**Xdh, Xanthine dehydrogenase/oxidase in Mus musculus (entries 1 to 166 of 332)**

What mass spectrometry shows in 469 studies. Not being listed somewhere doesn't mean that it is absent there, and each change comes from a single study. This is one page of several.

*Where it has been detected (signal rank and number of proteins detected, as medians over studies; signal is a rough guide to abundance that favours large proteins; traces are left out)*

- liver endothelial cells; rank 78 of 4100 (1 study)
- liver sinusoidal endothelial cells; rank 220 of 6500 (1 study)
- back skin dermis; rank 120 of 1900 (1 study)
- epididymal white adipose tissue; rank 220 of 4800 (5 studies, 200 to 590)
- N9 microglia; rank 260 of 6300 (1 study)
- lung neutrophils; rank 220 of 4000 (2 studies, 190 to 250)
- synovial fluid; rank 160 of 2000 (1 study)
- gonadal adipose tissue; rank 320 of 6400 (1 study)
- peritoneal exudate cells; rank 280 of 4700 (1 study)
- subcutaneous white adipose tissue; rank 330 of 6100 (3 studies, 280 to 660)
- lung fibroblasts; rank 370 of 7100 (1 study)
- jejunum; rank 300 of 4500 (4 studies, 35 to 990)
- bone marrow neutrophils; rank 280 of 3700 (4 studies, 210 to 630)
- skin fibroblasts; rank 360 of 5400 (1 study)
- preosteoclasts; rank 380 of 5600 (1 study)
- lung; rank 360 of 5000 (21 studies, middle half 160 to 620)
- cortical thymic epithelial cells; rank 280 of 2900 (1 study)
- intestine; rank 400 of 6000 (4 studies, 59 to 2000)
- bone marrow monocytes; rank 340 of 4100 (1 study)
- ML-1 cells; rank 450 of 7000 (1 study)
- ear dermis; rank 240 of 2000 (1 study)
- blood basophils; rank 350 of 3700 (1 study)
- peritoneal macrophages; rank 470 of 6800 (1 study)
- blood myeloid cells; rank 450 of 6000 (1 study)
- saliva; rank 300 of 2700 (1 study)
- mammary xenograft tumor (Homo sapiens with Mus musculus); rank 560 of 8100 (1 study)
- gonadal white adipocytes; rank 570 of 7600 (1 study)
- spinal cord macrophages; rank 650 of 8400 (1 study)
- pericytes; rank 510 of 5000 (1 study)
- alveolar type 2 cells; rank 440 of 3700 (1 study)
- glomerular endothelial cells; rank 460 of 4000 (1 study)
- gonadal white adipose tissue; rank 240 of 1000 (1 study)
- brain endothelial cells; rank 410 of 3100 (7 studies, 100 to 660)
- 3T3-L1 adipocytes; rank 410 of 3000 (1 study)
- subcutaneous adipose tissue; rank 590 of 6200 (2 studies, 500 to 680)
- hepatocellular carcinoma tumor; rank 250 of 1100 (1 study)
- peritoneal mast cells; rank 530 of 4700 (1 study)
- liver; rank 530 of 4600 (92 studies, middle half 400 to 770)
- small intestine; rank 580 of 5200 (3 studies, 57 to 630)
- AML cells; rank 620 of 5600 (1 study)
- lung endothelial cells; rank 250 of 900 (1 study)
- forebrain; rank 740 of 7600 (1 study)
- visceral adipose tissue; rank 690 of 6300 (2 studies, 440 to 940)
- bone marrow-derived macrophages; rank 580 of 4300 (12 studies, middle half 280 to 770)
- skeletal muscle endothelial cells; rank 260 of 810 (1 study)
- adipose tissue; rank 730 of 6500 (1 study)
- heart infarct border zone; rank 500 of 2900 (1 study)
- TtT/GF cells; rank 420 of 2000 (1 study)
- bronchoalveolar lavage fluid; rank 410 of 1900 (2 studies, 370 to 450)
- Hoxb8-derived macrophages; rank 710 of 5100 (2 studies, 620 to 810)
- bone marrow inflammatory monocytes; rank 840 of 6700 (1 study)
- intestinal villus; rank 330 of 1000 (1 study)
- diaphragm; rank 820 of 6100 (1 study)
- pulmonary artery smooth muscle cells; rank 510 of 2200 (1 study)
- brown adipose tissue; rank 670 of 3800 (12 studies, middle half 510 to 760)
- cardiomyocytes; rank 690 of 3900 (2 studies, 650 to 730)
- colon epithelial cells; rank 940 of 6800 (3 studies, 680 to 2800)
- glomeruli; rank 1200 of 9700 (1 study)
- paw skin; rank 980 of 6900 (2 studies, 930 to 1000)
- dorsal root ganglion macrophages; rank 510 of 1900 (1 study)
- LM3 cells; rank 930 of 5800 (1 study)
- ascites; rank 470 of 1500 (2 studies, 380 to 560)
- right atrium; rank 940 of 5500 (2 studies, 920 to 960)
- primary hepatocytes; rank 920 of 4900 (2 studies, 520 to 1300)
- spleen; rank 1100 of 7000 (10 studies, middle half 830 to 2000)
- right ventricle; rank 930 of 4800 (4 studies, 770 to 1300)
- left atrium; rank 980 of 5300 (2 studies, 940 to 1000)
- heart left ventricle; rank 760 of 3200 (6 studies, 250 to 1000)
- colon (Mus musculus with Citrobacter rodentium); rank 940 of 4700 (1 study)
- NIH-3T3 cells; rank 900 of 4300 (9 studies, middle half 540 to 1300)
- rectus femoris muscle; rank 720 of 2700 (1 study)
- natural killer cells; rank 940 of 4600 (2 studies, 920 to 950)
- podocytes; rank 1200 of 7400 (1 study)
- hepatocytes; rank 890 of 3900 (5 studies, 450 to 2200)
- small intestine epithelium; rank 920 of 4200 (2 studies, 850 to 990)
- blood plasma; rank 420 of 840 (7 studies, 240 to 640)
- ileum; rank 580 of 1600 (3 studies, 460 to 760)
- intestinal smooth muscle; rank 450 of 960 (1 study)
- distal colon; rank 1100 of 6000 (1 study)
- left ventricle; rank 1000 of 4700 (6 studies, 840 to 1300)
- aortic arch; rank 620 of 1700 (1 study)
- blood serum; rank 440 of 840 (3 studies, 170 to 460)
- stomach; rank 1300 of 7700 (3 studies, 1200 to 1400)
- lung tumor; rank 1100 of 5000 (2 studies, 180 to 2000)
- E0771 cells; rank 1200 of 6000 (1 study)
- muscle-tendon junction; rank 900 of 3400 (1 study)
- proximal colon; rank 1200 of 5900 (1 study)
- heart; rank 950 of 3700 (30 studies, middle half 590 to 1200)
- EpH4 cells; rank 670 of 1800 (1 study)
- fibroblasts; rank 1400 of 7900 (1 study)
- ileum (Mus musculus with Schistosoma mansoni); rank 520 of 1100 (1 study)
- macrophages; rank 1200 of 5500 (2 studies, 870 to 1500)
- bone marrow; rank 1100 of 4400 (4 studies, 830 to 1300)
- alveolar macrophages; rank 1000 of 4000 (1 study)
- monocytic MDSCs; rank 720 of 1900 (1 study)
- tendon; rank 920 of 3000 (2 studies, 510 to 1300)
- soleus muscle; rank 1100 of 4200 (7 studies, 620 to 1600)
- lineage-negative bone marrow cells; rank 1100 of 4000 (1 study)
- muscle; rank 1000 of 3500 (2 studies, 680 to 1400)
- nucleus pulposus; rank 1200 of 4300 (1 study)
- cecum; rank 1200 of 4200 (1 study)
- skeletal muscle; rank 1000 of 3200 (12 studies, middle half 940 to 1200)
- skin; rank 940 of 2600 (4 studies, 450 to 1500)
- thoracic aorta; rank 1600 of 7900 (1 study)
- colon; rank 1100 of 3400 (11 studies, middle half 750 to 1300)
- feces (microbial community with Mus musculus); rank 510 of 750 (1 study)
- C2C12 cells; rank 1600 of 7200 (1 study)
- heart endothelial cells; rank 540 of 820 (1 study)
- cecal submucosal edema; rank 870 of 2100 (1 study)
- sciatic nerve; rank 1600 of 7000 (3 studies, 1200 to 2900)
- Paneth cells (Mus musculus with Salmonella enterica); rank 1300 of 4600 (1 study)
- AML12 cells; rank 1500 of 5800 (2 studies, 1400 to 1500)
- lymph node fibroblastic reticular cells; rank 1000 of 2800 (1 study)
- activated splenocytes; rank 1400 of 5000 (1 study)
- tibialis anterior muscle; rank 1000 of 2800 (1 study)
- LLC cells; rank 1500 of 5500 (1 study)
- kidney glomerulus; rank 1900 of 8800 (1 study)
- kidney abscess (Mus musculus with Staphylococcus aureus); rank 920 of 2100 (1 study)
- immortalized macrophages; rank 1400 of 4900 (1 study)
- Paneth cells; rank 1400 of 4600 (1 study)
- IMG microglial cells; rank 1800 of 7700 (2 studies, 1600 to 2000)
- kidney; rank 1600 of 5500 (18 studies, middle half 1100 to 2000)
- cultured microglia; rank 1900 of 7000 (1 study)
- calvaria; rank 1500 of 4600 (1 study)
- thymus; rank 2000 of 7900 (2 studies, 1800 to 2100)
- forearm bone; rank 1800 of 6400 (1 study)
- cerebrospinal fluid; rank 960 of 1800 (1 study)
- Hoxb8-derived neutrophils; rank 1400 of 3900 (1 study)
- cortical astrocytes; rank 1900 of 6500 (1 study)
- submandibular gland; rank 1500 of 3900 (1 study)
- sublingual gland; rank 1500 of 3900 (1 study)
- pelvis; rank 1900 of 6100 (1 study)
- cortical projection neurons; rank 910 of 1400 (1 study)
- BV-2 cells; rank 1200 of 2500 (3 studies, 680 to 1400)
- large intestine; rank 2100 of 7300 (1 study)
- femur; rank 2000 of 6200 (1 study)
- cerebral microvessels; rank 1200 of 2300 (1 study)
- neuroblastoma tumor; rank 2300 of 8200 (2 studies, 1300 to 3400)
- abscess interface (Mus musculus with Staphylococcus aureus); rank 1200 of 2200 (1 study)
- quadriceps muscle; rank 1700 of 4000 (3 studies, 1400 to 3100)
- kidney (Mus musculus with Mouse kidney parvovirus); rank 1200 of 2100 (1 study)
- intestinal crypts; rank 1700 of 3800 (2 studies, 1500 to 1900)
- immortalized bone marrow-derived macrophages; rank 1800 of 4400 (5 studies, 900 to 3800)
- aorta; rank 1800 of 4000 (4 studies, 1100 to 2300)
- back skin; rank 1700 of 3600 (1 study)
- tenocytes; rank 2300 of 6200 (1 study)
- RAW264.7 cells; rank 2100 of 5100 (4 studies, 1300 to 3500)
- Pfa1 embryonic fibroblasts; rank 1600 of 2800 (1 study)
- pancreas; rank 2500 of 7000 (3 studies, 1200 to 2800)
- microglia; rank 2400 of 6300 (5 studies, 1400 to 3200)
- gastrocnemius muscle; rank 1900 of 3800 (4 studies, 1700 to 2100)
- MPC3 cells; rank 1600 of 2500 (1 study)
- urine; rank 1400 of 2000 (1 study)
- reprogrammed hepatocytes; rank 2000 of 3800 (1 study)
- colon epithelium (Mus musculus with Citrobacter rodentium); rank 2600 of 6300 (1 study)
- bone marrow-derived dendritic cells; rank 1800 of 3200 (1 study)
- CD8+ T cells; rank 2700 of 6700 (8 studies, middle half 2500 to 3800)
- cortex; rank 2700 of 6700 (1 study)
- cytotoxic T cells; rank 2800 of 6600 (5 studies, 2100 to 3000)
- osteoclasts; rank 2000 of 3400 (1 study)
- BMA3.1A7 cells; rank 2600 of 5500 (1 study)
- forepaw; rank 2100 of 3500 (1 study)
- fetal liver HSPCs; rank 2100 of 3300 (1 study)
- J774A.1 cells; rank 2800 of 5900 (1 study)
- intestinal epithelial cells; rank 3100 of 7300 (1 study)
- splenic red pulp macrophages; rank 3000 of 6400 (1 study)